STOM – Stomatin, Chlorocebus sabaeus [A0A0D9RLJ0]

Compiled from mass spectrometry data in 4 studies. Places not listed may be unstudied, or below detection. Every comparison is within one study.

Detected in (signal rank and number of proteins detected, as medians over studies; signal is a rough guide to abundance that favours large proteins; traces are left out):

* COS-7 cells	no. 1200 of 7900 (1 study)
* Vero E6 cells (Chlorocebus sabaeus with Severe acute respiratory syndrome coronavirus 2)	no. 1200 of 4400 (3 studies, 270 to 2800)
* Vero E6 cells	no. 2600 of 6100 (1 study)